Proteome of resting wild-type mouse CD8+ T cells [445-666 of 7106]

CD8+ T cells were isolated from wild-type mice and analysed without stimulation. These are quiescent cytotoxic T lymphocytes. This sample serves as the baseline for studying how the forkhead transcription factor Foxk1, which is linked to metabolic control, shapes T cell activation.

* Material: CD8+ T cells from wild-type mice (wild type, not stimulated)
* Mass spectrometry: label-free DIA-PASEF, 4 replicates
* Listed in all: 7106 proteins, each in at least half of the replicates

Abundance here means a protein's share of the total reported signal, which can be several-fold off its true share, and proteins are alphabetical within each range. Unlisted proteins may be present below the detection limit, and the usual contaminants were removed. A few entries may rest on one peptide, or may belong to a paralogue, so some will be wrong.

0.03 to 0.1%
* Acadl (Long-chain specific acyl-CoA dehydrogenase, mitochondrial) [A0A0R4J083]
* Acat1 (Acetyl-CoA acetyltransferase, mitochondrial) [Q8QZT1]
* Acin1 (Apoptotic chromatin condensation inducer in the nucleus) [Q9JIX8]
* Acp1 (Low molecular weight phosphotyrosine protein phosphatase) [Q9D358]
* Add1 (Alpha-adducin) [Q9QYC0]
* Adh5 (Alcohol dehydrogenase class-3) [P28474]
* Adrm1 (Proteasomal ubiquitin receptor ADRM1) [Q9JKV1]
* Akr1a1 (Aldo-keto reductase family 1 member A1) [Q9JII6]
* Aldh9a1 (4-trimethylaminobutyraldehyde dehydrogenase) [Q9JLJ2]
* Anp32e (Acidic leucine-rich nuclear phosphoprotein 32 family member E) [P97822]
* Anxa11 (Annexin A11) [P97384]
* Arf5 (ADP-ribosylation factor 5) [P84084]
* Arl6ip5 (PRA1 family protein 3) [Q8R5J9]
* Asl (Argininosuccinate lyase) [Q91YI0]
* Atp1a1 (Sodium/potassium-transporting ATPase subunit alpha-1) [Q8VDN2]
* Atp5mf (ATP synthase F(0) complex subunit f, mitochondrial) [P56135]
* Atp5mk (ATP synthase F(0) complex subunit k, mitochondrial) [Q78IK2]
* Atp5po (ATP synthase peripheral stalk subunit OSCP, mitochondrial) [Q9DB20]
* Banp (Protein BANP) [Q8VBU8]
* Bcap31 (B-cell receptor-associated protein 31) [Q61335]
* Bub3 (Mitotic checkpoint protein BUB3) [Q9WVA3]
* C1qbp (Complement component 1 Q subcomponent-binding protein, mitochondrial) [Q8R5L1]
* Capn1 (Calpain-1 catalytic subunit) [O35350]
* Cbfb (Core-binding factor subunit beta) [Q08024]
* Cbx1 (Chromobox protein homolog 1) [P83917]
* Cct3 (T-complex protein 1 subunit gamma) [P80318]
* Cd5 (T-cell surface glycoprotein CD5) [P13379]
* Cd8a (T-cell surface glycoprotein CD8 alpha chain) [P01731]
* Celf2 (CUGBP, Elav-like family member 2) [V9GX43]
* Chtop (Chromatin target of PRMT1 protein) [Q9CY57]
* Cltc (Clathrin heavy chain 1) [Q68FD5]
* Cmas (N-acylneuraminate cytidylyltransferase) [Q99KK2]
* Cnbp (CCHC-type zinc finger nucleic acid binding protein) [P53996]
* Cndp2 (Cytosolic non-specific dipeptidase) [Q9D1A2]
* Coro1b (Coronin-1B) [Q9WUM3]
* Cox7b (Cytochrome c oxidase subunit 7B, mitochondrial) [P56393]
* Cox7c (Cytochrome c oxidase subunit 7C, mitochondrial) [P17665]
* Cpne1 (Copine-1) [Q8C166]
* Cstb (Cystatin-B) [Q62426]
* Ctsc (Dipeptidyl peptidase 1) [P97821]
* Cybc1 (Cytochrome b-245 chaperone 1) [Q3TYS2]
* Cyc1 (Cytochrome c1, heme protein, mitochondrial) [Q9D0M3]
* Cyrib (CYFIP-related Rac1 interactor B) [Q921M7]
* Dars1 (Aspartate--tRNA ligase, cytoplasmic) [Q922B2]
* Dazap1 (DAZ associated protein 1) [Q3UGB5]
* Dcps (m7GpppX diphosphatase) [Q9DAR7]
* Ddx3y (ATP-dependent RNA helicase DDX3Y) [Q62095]
* Dld (Dihydrolipoyl dehydrogenase, mitochondrial) [O08749]
* Dnaja1 (DnaJ homolog subfamily A member 1) [P63037]
* Dnaja2 (DnaJ homolog subfamily A member 2) [Q9QYJ0]
* Dnajc8 (DnaJ homolog subfamily C member 8) [Q6NZB0]
* Dpysl2 (Dihydropyrimidinase-related protein 2) [O08553]
* Eef1b (Elongation factor 1-beta) [O70251]
* Eftud2 (116 kDa U5 small nuclear ribonucleoprotein component) [O08810]
* Eif2s3x (Eukaryotic translation initiation factor 2 subunit 3, X-linked) [Q9Z0N1]
* Eif3a (Eukaryotic translation initiation factor 3 subunit A) [P23116]
* Eif3c (Eukaryotic translation initiation factor 3 subunit C) [Q8R1B4]
* Eif3h (Eukaryotic translation initiation factor 3 subunit H) [Q91WK2]
* Eif3i (Eukaryotic translation initiation factor 3 subunit I) [Q9QZD9]
* Eif3l (Eukaryotic translation initiation factor 3 subunit L) [Q8QZY1]
* Eif4e (Eukaryotic translation initiation factor 4E) [P63073]
* Eif4h (Eukaryotic translation initiation factor 4H) [Q9WUK2]
* Elmo1 (Engulfment and cell motility protein 1) [Q8BPU7]
* Eprs1 (Bifunctional glutamate/proline--tRNA ligase) [Q8CGC7]
* Esd (S-formylglutathione hydrolase) [Q9R0P3]
* Esyt1 (Extended synaptotagmin-1) [Q3U7R1]
* Etfa (Electron transfer flavoprotein subunit alpha, mitochondrial) [Q99LC5]
* Fam107b (Protein FAM107B) [Q3TGF2]
* Fbll1 (RNA 2'-O-methyltransferase FBLL1) [Q80WS3]
* Fen1 (Flap endonuclease 1) [Q91Z50]
* Fth1 (Ferritin heavy chain) [P09528]
* Fus (RNA-binding protein FUS) [P56959]
* Ganab (Neutral alpha-glucosidase AB) [Q8BHN3]
* Gatd3 (Glutamine amidotransferase-like class 1 domain-containing protein 3, mitochondrial) [Q9D172]
* Gimap7 (GTPase, IMAP family member 7) [Q8R379]
* Glipr2 (Golgi-associated plant pathogenesis-related protein 1) [Q9CYL5]
* Glo1 (Lactoylglutathione lyase) [Q9CPU0]
* Gpd1l (Glycerol-3-phosphate dehydrogenase 1-like protein) [Q3ULJ0]
* Grap2 (GRB2-related adaptor protein 2) [O89100]
* Grb2 (Growth factor receptor-bound protein 2) [Q60631]
* Gsr (Glutathione reductase, mitochondrial) [P47791]
* Hcfc1 (Host cell factor 1) [Q61191]
* Hdgf (Hepatoma-derived growth factor) [P51859]
* Hmga1 (High mobility group protein HMG-I/HMG-Y) [P17095]
* Hmgb3 (High mobility group protein B3) [O54879]
* Hnrnph1 (Heterogeneous nuclear ribonucleoprotein H) [O35737]
* Hnrnpul1 (Heterogeneous nuclear ribonucleoprotein U-like protein 1) [Q8VDM6]
* Hpcal1 (Hippocalcin-like protein 1) [P62748]
* Hspa1l (Heat shock 70 kDa protein 1-like) [P16627]
* Idh3b (Isocitrate dehydrogenase) [Q91VA7]
* Isg15 (Ubiquitin-like protein ISG15) [Q64339]
* Lck (Proto-oncogene tyrosine-protein kinase LCK) [P06240]
* Lef1 (Lymphoid enhancer-binding factor 1) [P27782]
* Lgals1 (Galectin-1) [P16045]
* Lgals9 (Galectin-9) [O08573]
* Lmnb2 (Lamin-B2) [P21619]
* Lsm4 (U6 snRNA-associated Sm-like protein LSm4) [Q9QXA5]
* Lsm6 (U6 snRNA-associated Sm-like protein LSm6) [P62313]
* Luc7l2 (Putative RNA-binding protein Luc7-like 2) [Q7TNC4]
* Mapk1 (Mitogen-activated protein kinase 1) [P63085]
* Matr3 (Matrin-3) [Q8K310]
* Mbnl1 (Muscleblind like splicing factor 1) [A0A0A6YVV8]
* Mecp2 (Methyl-CpG-binding protein 2) [Q9Z2D6]
* Mri1 (Methylthioribose-1-phosphate isomerase) [Q9CQT1]
* Mthfd1 (C-1-tetrahydrofolate synthase, cytoplasmic) [Q922D8]
* Myh8 (Myosin-8) [P13542]
* Myo1g (Unconventional myosin-Ig) [Q5SUA5]
* Nans (N-acetylneuraminate-9-phosphate synthase) [Q99J77]
* Ndufa13 (NADH dehydrogenase [ubiquinone] 1 alpha subcomplex subunit 13) [Q9ERS2]
* Ndufs1 (NADH-ubiquinone oxidoreductase 75 kDa subunit, mitochondrial) [Q91VD9]
* Ndufs2 (NADH dehydrogenase [ubiquinone] iron-sulfur protein 2, mitochondrial) [Q91WD5]
* Nedd8 (Ubiquitin-like protein NEDD8) [P29595]
* Nsfl1c (NSFL1 cofactor p47) [Q9CZ44]
* Nudt21 (Cleavage and polyadenylation specificity factor subunit 5) [Q9CQF3]
* Numa1 (Nuclear mitotic apparatus protein 1) [E9Q7G0]
* Nutf2 (Nuclear transport factor 2) [P61971]
* Ostf1 (Osteoclast-stimulating factor 1) [Q62422]
* Oxct1 (Succinyl-CoA:3-ketoacid coenzyme A transferase 1, mitochondrial) [Q9D0K2]
* Pafah1b1 (Platelet-activating factor acetylhydrolase IB subunit beta) [P63005]
* Pcna (Proliferating cell nuclear antigen) [P17918]
* Pdcd10 (Programmed cell death protein 10) [Q8VE70]
* Pdcd4 (Programmed cell death protein 4) [Q61823]
* Pdcd6ip (Programmed cell death 6-interacting protein) [Q9WU78]
* Pfas (Phosphoribosylformylglycinamidine synthase) [Q5SUR0]
* Pfkp (ATP-dependent 6-phosphofructokinase, platelet type) [Q9WUA3]
* Pfn3 (Profilin-3) [Q9DAD6]
* Pgm2 (Phosphopentomutase) [Q7TSV4]
* Pitpna (Phosphatidylinositol transfer protein alpha isoform) [P53810]
* Ppib (Peptidyl-prolyl cis-trans isomerase B) [P24369]
* Ppp2ca (Serine/threonine-protein phosphatase 2A catalytic subunit alpha isoform) [P63330]
* Prdx2 (Peroxiredoxin-2) [Q61171]
* Prg2 (Bone marrow proteoglycan) [Q61878]
* Prkacb (cAMP-dependent protein kinase catalytic subunit beta) [P68181]
* Prkcsh (Glucosidase 2 subunit beta) [O08795]
* Prmt1 (Protein arginine N-methyltransferase 1) [Q9JIF0]
* Prpf19 (Pre-mRNA-processing factor 19) [Q99KP6]
* Psmb2 (Proteasome subunit beta type-2) [Q9R1P3]
* Psmd13 (26S proteasome non-ATPase regulatory subunit 13) [Q9WVJ2]
* Ptbp3 (Polypyrimidine tract binding protein 3) [G3UXA6]
* Rab11a/Rab11b (Ras-related protein Rab-11A) [P62492]
* Rac1 (Ras-related C3 botulinum toxin substrate 1) [P63001]
* Rad23b (UV excision repair protein RAD23 homolog B) [P54728]
* Rae1 (mRNA export factor) [Q8C570]
* Rap1b (Ras-related protein Rap-1b) [Q99JI6]
* Rassf2 (Ras association domain-containing protein 2) [Q8BMS9]
* Rbm39 (RNA-binding protein 39) [Q8VH51]
* Rbmxl1 (RNA binding motif protein, X-linked-like-1) [Q91VM5]
* Rpl24 (Large ribosomal subunit protein eL24) [Q8BP67]
* Rpl9 (Large ribosomal subunit protein uL6) [P51410]
* Rps15 (Small ribosomal subunit protein uS19) [P62843]
* Rps26 (Small ribosomal subunit protein eS26) [P62855]
* Rps6ka1 (non-specific serine/threonine protein kinase) [F6Q8A4]
* Rsl1d1 (Ribosomal L1 domain-containing protein 1) [Q8BVY0]
* Ruvbl1 (RuvB-like 1) [P60122]
* S100a13 (Protein S100-A13) [P97352]
* Sae1 (SUMO-activating enzyme subunit 1) [Q9R1T2]
* Sars1 (Serine--tRNA ligase, cytoplasmic) [P26638]
* Scp2 (Sterol carrier protein 2) [P32020]
* Sdha (Succinate dehydrogenase [ubiquinone] flavoprotein subunit, mitochondrial) [Q8K2B3]
* Septin1 (Septin-1) [P42209]
* Septin11 (Septin-11) [Q8C1B7]
* Sf1 (Splicing factor 1) [D3YZC9]
* Sf3a1 (Splicing factor 3A subunit 1) [Q8K4Z5]
* Sf3a2 (Splicing factor 3a, subunit 2) [G3UVU2]
* Sf3a3 (Splicing factor 3A subunit 3) [Q9D554]
* Sf3b1 (Splicing factor 3B subunit 1) [Q99NB9]
* Sf3b2 (Splicing factor 3B subunit 2) [Q3UJB0]
* Sfxn3 (Sideroflexin-3) [Q91V61]
* Sh3bp1 (SH3 domain-binding protein 1) [P55194]
* Shmt2 (Serine hydroxymethyltransferase, mitochondrial) [Q9CZN7]
* Slc25a4 (ADP/ATP translocase 1) [P48962]
* Smarcc2 (SWI/SNF related, matrix associated, actin dependent regulator of chromatin, subfamily c, member 2) [Q3UID0]
* Snd1 (Staphylococcal nuclease domain-containing protein 1) [Q78PY7]
* Snrnp70 (U1 small nuclear ribonucleoprotein 70 kDa) [Q62376]
* Snrpa (U1 small nuclear ribonucleoprotein A) [Q62189]
* Snrpc (U1 small nuclear ribonucleoprotein C) [Q62241]
* Sod2 (Superoxide dismutase [Mn], mitochondrial) [P09671]
* Sp110 (Sp110 nuclear body protein) [Q8BVK9]
* Spn (Leukosialin) [P15702]
* Sptan1 (Spectrin alpha chain, non-erythrocytic 1) [P16546]
* Sptbn1 (Spectrin beta chain, non-erythrocytic 1) [Q62261]
* Srrm2 (Serine/arginine repetitive matrix protein 2) [Q8BTI8]
* Srrt (Serrate RNA effector molecule homolog) [Q99MR6]
* Srsf6 (Serine/arginine-rich splicing factor 6) [Q3TWW8]
* Ssrp1 (FACT complex subunit SSRP1) [Q08943]
* St13 (Hsc70-interacting protein) [Q99L47]
* Stk4 (Serine/threonine-protein kinase 4) [Q9JI11]
* Suclg1 (Succinate--CoA ligase [ADP/GDP-forming] subunit alpha, mitochondrial) [Q9WUM5]
* Suclg2 (Succinate--CoA ligase [GDP-forming] subunit beta, mitochondrial) [Q9Z2I8]
* Sumo1 (Small ubiquitin-related modifier 1) [P63166]
* Supt16h (FACT complex subunit SPT16) [Q920B9]
* Tap1 (Antigen peptide transporter 1) [P21958]
* Tap2 (Antigen peptide transporter 2) [P36371]
* Tapbp (Tapasin) [Q9R233]
* Tcea1 (Transcription elongation factor A protein 1) [P10711]
* Thrap3 (Thyroid hormone receptor-associated protein 3) [Q569Z6]
* Tmed9 (Transmembrane emp24 domain-containing protein 9) [Q99KF1]
* Tmod3 (Tropomodulin-3) [Q9JHJ0]
* Tmx3 (Protein disulfide-isomerase TMX3) [Q8BXZ1]
* Tnpo1 (Transportin-1) [Q8BFY9]
* Top2b (DNA topoisomerase 2-beta) [Q64511]
* Tpm2 (Tropomyosin beta chain) [P58774]
* Tpm4 (Tropomyosin alpha-4 chain) [Q6IRU2]
* Trap1 (Heat shock protein 75 kDa, mitochondrial) [Q9CQN1]
* Tsn (Translin) [Q62348]
* Tuba4a (Tubulin alpha-4A chain) [P68368]
* Tubb3 (Tubulin beta-3 chain) [Q9ERD7]
* Tubb4a (Tubulin beta-4A chain) [Q9D6F9]
* Twf2 (Twinfilin-2) [Q9Z0P5]
* Ubtf (Upstream binding transcription factor, RNA polymerase I) [A2AWT5]
* Uqcr10 (Cytochrome b-c1 complex subunit 9) [Q8R1I1]
* Uqcrfs1 (Cytochrome b-c1 complex subunit Rieske, mitochondrial) [Q9CR68]
* Usp5 (Ubiquitin carboxyl-terminal hydrolase) [Q3U4W8]
* Vars1 (Valine--tRNA ligase) [Q9Z1Q9]
* Vav1 (Proto-oncogene vav) [P27870]
* Vdac3 (Non-selective voltage-gated ion channel VDAC3) [Q60931]
* Was (Actin nucleation-promoting factor WAS) [P70315]
* Xab2 (Pre-mRNA-splicing factor SYF1) [Q9DCD2]
* Xpo1 (Exportin-1) [Q6P5F9]
* Xrn2 (5'-3' exoribonuclease 2) [Q9DBR1]
* Zap70 (Tyrosine-protein kinase ZAP-70) [P43404]
* Znf207 (BUB3-interacting and GLEBS motif-containing protein ZNF207) [Q9JMD0]